Heterogeneous nuclear ribonucleoprotein A1a (hnrnpa1a), Danio rerio

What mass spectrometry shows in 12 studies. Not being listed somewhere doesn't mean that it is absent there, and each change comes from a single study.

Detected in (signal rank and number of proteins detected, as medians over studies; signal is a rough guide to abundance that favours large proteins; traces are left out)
* endothelial cells; no. 82 of 2000 (1 study)
* larva; no. 210 of 6000 (1 study)
* larval trunk; no. 320 of 5700 (1 study)
* atrium; no. 490 of 5300 (1 study)
* ventricle; no. 540 of 5000 (1 study)
* embryo; no. 620 of 4600 (2 studies, 330 to 920)
* liver; no. 760 of 5200 (1 study)
* telencephalon; no. 340 of 700 (1 study)
* testis; no. 480 of 1100 (1 study)
* eye; no. 800 of 2700 (1 study)
* tectum and habenula; no. 420 of 720 (1 study)
* heart atrium; no. 550 of 830 (1 study)
* sperm; no. 2000 of 4700 (1 study)

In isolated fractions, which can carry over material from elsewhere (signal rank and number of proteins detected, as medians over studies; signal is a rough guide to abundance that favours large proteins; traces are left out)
* retina photoreceptors, outer segments; no. 250 of 1000 (1 study)